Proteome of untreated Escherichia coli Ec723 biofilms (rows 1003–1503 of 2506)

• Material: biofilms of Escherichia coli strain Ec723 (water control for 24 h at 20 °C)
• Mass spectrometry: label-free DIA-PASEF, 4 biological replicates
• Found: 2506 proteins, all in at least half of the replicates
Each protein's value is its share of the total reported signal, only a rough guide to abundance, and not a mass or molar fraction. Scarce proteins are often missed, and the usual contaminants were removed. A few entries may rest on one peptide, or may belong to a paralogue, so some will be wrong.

| rank | gene | abundance (ppm) |
| --- | --- | --- |
| 1003 | yacL | 140 |
| 1004 | galM | 140 |
| 1005 | gpmB | 140 |
| 1006 | mpl | 140 |
| 1007 | alsB | 140 |
| 1008 | ddpX | 140 |
| 1009 | ptrA | 140 |
| 1010 | mglA | 140 |
| 1011 | fabY | 140 |
| 1012 | nikA | 140 |
| 1013 | ycgM | 140 |
| 1014 | rph | 140 |
| 1015 | rpoE | 140 |
| 1016 | asmA | 140 |
| 1017 | purN | 140 |
| 1018 | rapZ | 140 |
| 1019 | pfkB | 140 |
| 1020 | ftsX | 140 |
| 1021 | frdC | 140 |
| 1022 | yibH | 140 |
| 1023 | yjiA | 130 |
| 1024 | iclR | 130 |
| 1025 | aroL | 130 |
| 1026 | ybgI | 130 |
| 1027 | alr | 130 |
| 1028 | ftsN | 130 |
| 1029 | putP | 130 |
| 1030 | ibaG | 130 |
| 1031 | selB | 130 |
| 1032 | damX | 130 |
| 1033 | parC | 130 |
| 1034 | hybO | 130 |
| 1035 | yfeX | 130 |
| 1036 | minC | 130 |
| 1037 | yidA | 130 |
| 1038 | cysE | 130 |
| 1039 | ahpF | 130 |
| 1040 | mfd | 130 |
| 1041 | ygiB | 130 |
| 1042 | menD | 130 |
| 1043 | yhfA | 130 |
| 1044 | ybdK | 130 |
| 1045 | lldD | 130 |
| 1046 | zapD | 130 |
| 1047 | rimL | 130 |
| 1048 | dnaA | 130 |
| 1049 | mraZ | 130 |
| 1050 | cnoX | 130 |
| 1051 | rclA | 130 |
| 1052 | thyA | 130 |
| 1053 | ugpQ | 130 |
| 1054 | gltJ | 130 |
| 1055 | rnd | 130 |
| 1056 | ispA | 130 |
| 1057 | dapF | 130 |
| 1058 | hisC | 130 |
| 1059 | dsbG | 130 |
| 1060 | fkpB | 130 |
| 1061 | trmA | 130 |
| 1062 | lysU | 130 |
| 1063 | artP | 130 |
| 1064 | ydhQ | 130 |
| 1065 | fecA | 130 |
| 1066 | fdx | 130 |
| 1067 | uxuB | 130 |
| 1068 | narQ | 130 |
| 1069 | solA | 130 |
| 1070 | yjdI | 130 |
| 1071 | mukB | 130 |
| 1072 | prpC | 130 |
| 1073 | grxD | 120 |
| 1074 | bcsC | 120 |
| 1075 | pth | 120 |
| 1076 | patZ | 120 |
| 1077 | ansB | 120 |
| 1078 | glnG | 120 |
| 1079 | fadH | 120 |
| 1080 | garD | 120 |
| 1081 | yceB | 120 |
| 1082 | dnaX | 120 |
| 1083 | rlmI | 120 |
| 1084 | oxyR | 120 |
| 1085 | phoH | 120 |
| 1086 | ptsP | 120 |
| 1087 | queC | 120 |
| 1088 | gshB | 120 |
| 1089 | mcbR | 120 |
| 1090 | bcsQ | 120 |
| 1091 | nudE | 120 |
| 1092 | epd | 120 |
| 1093 | glpR | 120 |
| 1094 | pcnB | 120 |
| 1095 | ilvI | 120 |
| 1096 | tmk | 120 |
| 1097 | livK | 120 |
| 1098 | yccT | 120 |
| 1099 | yfaY | 120 |
| 1100 | leuD | 120 |
| 1101 | hemE | 120 |
| 1102 | potG | 120 |
| 1103 | nadR | 120 |
| 1104 | rlmH | 120 |
| 1105 | yhcO | 120 |
| 1106 | zapE | 120 |
| 1107 | yjdC | 120 |
| 1108 | gppA | 120 |
| 1109 | lolC | 120 |
| 1110 | pspA | 120 |
| 1111 | lasT | 120 |
| 1112 | murE | 120 |
| 1113 | sufS | 120 |
| 1114 | flgH | 120 |
| 1115 | rluC | 110 |
| 1116 | ysgA | 110 |
| 1117 | btuB | 110 |
| 1118 | dmsB | 110 |
| 1119 | ycbJ | 110 |
| 1120 | csgB | 110 |
| 1121 | waaP | 110 |
| 1122 | yidR | 110 |
| 1123 | amn | 110 |
| 1124 | fumD | 110 |
| 1125 | mlaF | 110 |
| 1126 | lolD | 110 |
| 1127 | ubiD | 110 |
| 1128 | lexA | 110 |
| 1129 | cpoB | 110 |
| 1130 | paeA | 110 |
| 1131 | mrcA | 110 |
| 1132 | treC | 110 |
| 1133 | eptC | 110 |
| 1134 | zipA | 110 |
| 1135 | appA | 110 |
| 1136 | ghxP | 110 |
| 1137 | ybhC | 110 |
| 1138 | rseA | 110 |
| 1139 | tatB | 110 |
| 1140 | argP | 110 |
| 1141 | bepA | 110 |
| 1142 | cydC | 110 |
| 1143 | nsrR | 110 |
| 1144 | treB | 110 |
| 1145 | murB | 110 |
| 1146 | glcG | 110 |
| 1147 | speC | 110 |
| 1148 | ribA | 110 |
| 1149 | rsmB | 110 |
| 1150 | dedD | 110 |
| 1151 | yqcA | 110 |
| 1152 | ytfP | 110 |
| 1153 | hscA | 110 |
| 1154 | yadG | 110 |
| 1155 | tdcE | 110 |
| 1156 | csgF | 110 |
| 1157 | rsmD | 110 |
| 1158 | hdhA | 110 |
| 1159 | bglX | 110 |
| 1160 | hisG | 110 |
| 1161 | yheS | 110 |
| 1162 | corC | 110 |
| 1163 | rplW | 110 |
| 1164 | djlA | 110 |
| 1165 | yddH | 110 |
| 1166 | tatD | 100 |
| 1167 | ppsR | 100 |
| 1168 | yqhD | 100 |
| 1169 | murG | 100 |
| 1170 | dhaM | 100 |
| 1171 | flk | 100 |
| 1172 | yffB | 100 |
| 1173 | ycaC | 100 |
| 1174 | galE | 100 |
| 1175 | potA | 100 |
| 1176 | ydfG | 100 |
| 1177 | rsmG | 100 |
| 1178 | rfbB | 100 |
| 1179 | trhP | 100 |
| 1180 | flgK | 100 |
| 1181 | rluF | 100 |
| 1182 | fadI | 100 |
| 1183 | clsA | 100 |
| 1184 | ygjR | 100 |
| 1185 | cutC | 100 |
| 1186 | speE | 100 |
| 1187 | ylaC | 100 |
| 1188 | mltB | 100 |
| 1189 | cueO | 100 |
| 1190 | metL | 100 |
| 1191 | ycgN | 100 |
| 1192 | yqjC | 100 |
| 1193 | ypfJ | 100 |
| 1194 | secB | 100 |
| 1195 | yfiB | 100 |
| 1196 | focA | 99 |
| 1197 | yecM | 99 |
| 1198 | yhgF | 99 |
| 1199 | narL | 99 |
| 1200 | galT | 99 |
| 1201 | azoR | 99 |
| 1202 | nanA | 98 |
| 1203 | pldA | 98 |
| 1204 | purU | 98 |
| 1205 | pncA | 98 |
| 1206 | pinQ | 97 |
| 1207 | yciA | 97 |
| 1208 | holC | 97 |
| 1209 | rffG | 96 |
| 1210 | glxK | 96 |
| 1211 | yncE | 96 |
| 1212 | mglC | 96 |
| 1213 | ybhK | 95 |
| 1214 | sthA | 95 |
| 1215 | mdtE | 95 |
| 1216 | ilvA | 95 |
| 1217 | araF | 95 |
| 1218 | yhdE | 95 |
| 1219 | ydhV | 95 |
| 1220 | ycbB | 94 |
| 1221 | leuB | 94 |
| 1222 | cpxA | 94 |
| 1223 | btsT | 93 |
| 1224 | fliG | 93 |
| 1225 | yjiM | 93 |
| 1226 | sbp | 93 |
| 1227 | murF | 93 |
| 1228 | ilvD | 93 |
| 1229 | yedI | 92 |
| 1230 | glnD | 92 |
| 1231 | gntR | 92 |
| 1232 | yeiR | 92 |
| 1233 | hisF | 92 |
| 1234 | mukE | 92 |
| 1235 | rlmM | 92 |
| 1236 | rpoS | 91 |
| 1237 | tatA | 91 |
| 1238 | rpmH | 91 |
| 1239 | hisH | 91 |
| 1240 | hflD | 91 |
| 1241 | trxC | 91 |
| 1242 | fdoH | 91 |
| 1243 | rsmE | 91 |
| 1244 | lacI | 91 |
| 1245 | dsbB | 90 |
| 1246 | metB | 90 |
| 1247 | efeB | 90 |
| 1248 | mutS | 90 |
| 1249 | ybiV | 90 |
| 1250 | ibpA | 90 |
| 1251 | hrpA | 90 |
| 1252 | fadA | 90 |
| 1253 | uxaB | 90 |
| 1254 | moeB | 89 |
| 1255 | rcsD | 89 |
| 1256 | tyrR | 89 |
| 1257 | rpiR | 89 |
| 1258 | pabC | 89 |
| 1259 | iscR | 89 |
| 1260 | preT | 89 |
| 1261 | cheA | 89 |
| 1262 | ybdR | 88 |
| 1263 | trkA | 88 |
| 1264 | metE | 88 |
| 1265 | exuR | 88 |
| 1266 | cysA | 88 |
| 1267 | nadK | 88 |
| 1268 | hcr | 87 |
| 1269 | nagA | 87 |
| 1270 | tsr | 87 |
| 1271 | ybjQ | 87 |
| 1272 | hemG | 87 |
| 1273 | rstA | 87 |
| 1274 | ampH | 87 |
| 1275 | mdtF | 87 |
| 1276 | hyaA | 87 |
| 1277 | epmA | 86 |
| 1278 | murI | 86 |
| 1279 | arnB | 86 |
| 1280 | cytR | 85 |
| 1281 | ydhS | 85 |
| 1282 | parE | 85 |
| 1283 | nanQ | 85 |
| 1284 | atpE | 85 |
| 1285 | moaD | 85 |
| 1286 | pdeK | 84 |
| 1287 | degS | 84 |
| 1288 | lapB | 84 |
| 1289 | fis | 84 |
| 1290 | metJ | 84 |
| 1291 | paaY | 84 |
| 1292 | ychN | 83 |
| 1293 | artJ | 83 |
| 1294 | cysN | 83 |
| 1295 | dppB | 83 |
| 1296 | malQ | 82 |
| 1297 | napA | 82 |
| 1298 | zapA | 82 |
| 1299 | yiiQ | 82 |
| 1300 | elaA | 82 |
| 1301 | pdxY | 82 |
| 1302 | hypD | 82 |
| 1303 | exbD | 81 |
| 1304 | ycjG | 81 |
| 1305 | mltA | 81 |
| 1306 | zntA | 81 |
| 1307 | dnaC | 81 |
| 1308 | yqgF | 81 |
| 1309 | nlpA | 81 |
| 1310 | ycjX | 80 |
| 1311 | sstT | 80 |
| 1312 | psiF | 80 |
| 1313 | yciU | 80 |
| 1314 | prpE | 80 |
| 1315 | pspF | 80 |
| 1316 | ftsP | 80 |
| 1317 | folX | 80 |
| 1318 | gutQ | 80 |
| 1319 | thiL | 79 |
| 1320 | rssA | 79 |
| 1321 | glsA2 | 79 |
| 1322 | dcm | 79 |
| 1323 | hdeD | 79 |
| 1324 | yigB | 79 |
| 1325 | rffH | 79 |
| 1326 | ynjH | 79 |
| 1327 | nudB | 79 |
| 1328 | trmB | 79 |
| 1329 | yjgH | 79 |
| 1330 | rluA | 79 |
| 1331 | patA | 79 |
| 1332 | curA | 78 |
| 1333 | yhaJ | 78 |
| 1334 | citF | 78 |
| 1335 | cadA | 78 |
| 1336 | slt | 78 |
| 1337 | cstA | 78 |
| 1338 | cusC | 78 |
| 1339 | hypE | 78 |
| 1340 | pstB | 78 |
| 1341 | secE | 77 |
| 1342 | fepB | 77 |
| 1343 | ghrA | 77 |
| 1344 | ldcC | 77 |
| 1345 | copA | 77 |
| 1346 | trmH | 77 |
| 1347 | nudF | 77 |
| 1348 | yhhA | 76 |
| 1349 | hpt | 76 |
| 1350 | metC | 76 |
| 1351 | cysD | 76 |
| 1352 | frmR | 76 |
| 1353 | proXp-y | 76 |
| 1354 | trpC | 76 |
| 1355 | hisB | 75 |
| 1356 | yhdP | 75 |
| 1357 | eptB | 75 |
| 1358 | yacC | 75 |
| 1359 | hisA | 75 |
| 1360 | ubiB | 75 |
| 1361 | nanE | 75 |
| 1362 | ygaC | 74 |
| 1363 | yciK | 74 |
| 1364 | cobB | 74 |
| 1365 | pdxK | 74 |
| 1366 | btuF | 74 |
| 1367 | rihA | 74 |
| 1368 | fdhF | 74 |
| 1369 | prfA | 73 |
| 1370 | glpB | 73 |
| 1371 | hda | 73 |
| 1372 | dsdA | 73 |
| 1373 | glnE | 73 |
| 1374 | ydjA | 73 |
| 1375 | leuC | 73 |
| 1376 | ugpC | 73 |
| 1377 | yqjH | 72 |
| 1378 | proP | 72 |
| 1379 | smrB | 72 |
| 1380 | cheY | 72 |
| 1381 | sapA | 72 |
| 1382 | rbsK | 72 |
| 1383 | msrB | 72 |
| 1384 | ybhG | 72 |
| 1385 | yafC | 72 |
| 1386 | csdA | 72 |
| 1387 | sufA | 71 |
| 1388 | cnu | 71 |
| 1389 | lpxC | 71 |
| 1390 | csdE | 71 |
| 1391 | lptG | 71 |
| 1392 | pncB | 70 |
| 1393 | matP | 70 |
| 1394 | waaQ | 70 |
| 1395 | cydD | 69 |
| 1396 | pdeN | 69 |
| 1397 | yiaD | 69 |
| 1398 | arnA | 69 |
| 1399 | gpr | 69 |
| 1400 | xylF | 69 |
| 1401 | trg | 69 |
| 1402 | dcd | 68 |
| 1403 | mdoH | 68 |
| 1404 | ubiG | 68 |
| 1405 | radA | 68 |
| 1406 | ubiI | 68 |
| 1407 | raiA | 68 |
| 1408 | speG | 68 |
| 1409 | letB | 68 |
| 1410 | rlmF | 67 |
| 1411 | fadM | 67 |
| 1412 | pxpC | 67 |
| 1413 | baeR | 67 |
| 1414 | ybbJ | 67 |
| 1415 | yafD | 67 |
| 1416 | puuR | 67 |
| 1417 | coaBC | 66 |
| 1418 | ruvA | 66 |
| 1419 | yejM | 66 |
| 1420 | napC | 66 |
| 1421 | yiiG | 66 |
| 1422 | yjhU | 66 |
| 1423 | ydgD | 66 |
| 1424 | yiiS | 66 |
| 1425 | yibI | 66 |
| 1426 | dusA | 65 |
| 1427 | rimJ | 65 |
| 1428 | yajD | 65 |
| 1429 | wecB | 65 |
| 1430 | fepA | 65 |
| 1431 | malF | 65 |
| 1432 | cpdA | 64 |
| 1433 | hpf | 64 |
| 1434 | glnL | 64 |
| 1435 | ybbA | 64 |
| 1436 | galR | 64 |
| 1437 | ung | 64 |
| 1438 | rarA | 64 |
| 1439 | dnaB | 64 |
| 1440 | lpxT | 63 |
| 1441 | kdsC | 63 |
| 1442 | bcsZ | 63 |
| 1443 | sppA | 63 |
| 1444 | rsmI | 63 |
| 1445 | allR | 63 |
| 1446 | ycbZ | 63 |
| 1447 | gloA | 63 |
| 1448 | aidB | 63 |
| 1449 | alaA | 62 |
| 1450 | rbsA | 62 |
| 1451 | rpoN | 62 |
| 1452 | yciH | 62 |
| 1453 | fdhE | 61 |
| 1454 | sseB | 61 |
| 1455 | srlR | 61 |
| 1456 | bioD1 | 61 |
| 1457 | nlpE | 61 |
| 1458 | lptF | 61 |
| 1459 | fucO | 61 |
| 1460 | fetA | 60 |
| 1461 | mutT | 60 |
| 1462 | ybjL | 60 |
| 1463 | phoB | 60 |
| 1464 | glpC | 60 |
| 1465 | mutM | 60 |
| 1466 | ybfF | 60 |
| 1467 | pgpC | 60 |
| 1468 | sufB | 60 |
| 1469 | apaH | 60 |
| 1470 | mukF | 59 |
| 1471 | prlF | 59 |
| 1472 | fhuC | 59 |
| 1473 | allE | 59 |
| 1474 | uvrD | 59 |
| 1475 | cmoB | 58 |
| 1476 | frsA | 58 |
| 1477 | ilvY | 58 |
| 1478 | pcm | 58 |
| 1479 | yjjX | 58 |
| 1480 | wecC | 58 |
| 1481 | wecF | 58 |
| 1482 | yicN | 58 |
| 1483 | moaE | 58 |
| 1484 | yqjI | 58 |
| 1485 | glgX | 58 |
| 1486 | tnaB | 58 |
| 1487 | nudJ | 58 |
| 1488 | eco | 58 |
| 1489 | clpS | 57 |
| 1490 | dam | 57 |
| 1491 | ptrB | 57 |
| 1492 | hisP | 57 |
| 1493 | amiA | 57 |
| 1494 | ycbX | 57 |
| 1495 | glaR | 57 |
| 1496 | ybcH | 57 |
| 1497 | mutL | 57 |
| 1498 | nfi | 57 |
| 1499 | flgM | 57 |
| 1500 | uvrB | 57 |
| 1501 | ais | 57 |
| 1502 | murJ | 56 |
| 1503 | fsaA | 56 |